LOC100811946 – T-complex protein 1 subunit zeta in Glycine max [I1N5D5]

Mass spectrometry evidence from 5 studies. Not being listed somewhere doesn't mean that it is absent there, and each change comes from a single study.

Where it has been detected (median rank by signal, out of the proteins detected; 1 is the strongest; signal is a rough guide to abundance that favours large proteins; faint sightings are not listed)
* radicle: no. 120 of 3100 (1 study)
* root: no. 210 of 5500 (1 study)
* alternative protein food: no. 400 of 4300 (1 study)
* seed: no. 510 of 3500 (1 study)
* leaf: no. 830 of 7200 (1 study)